## MRPL48 (Mitochondrial ribosomal protein L48) in Chlorocebus sabaeus

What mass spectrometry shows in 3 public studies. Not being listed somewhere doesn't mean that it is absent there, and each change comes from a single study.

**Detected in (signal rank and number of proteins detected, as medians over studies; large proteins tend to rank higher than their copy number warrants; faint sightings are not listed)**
* Vero E6 cells (Chlorocebus sabaeus with Severe acute respiratory syndrome coronavirus 2) — #2800 of 5200 (2 studies, 1800 to 3800)
* Vero E6 cells — #3700 of 6100 (1 study)
* COS-7 cells — #4400 of 7900 (1 study)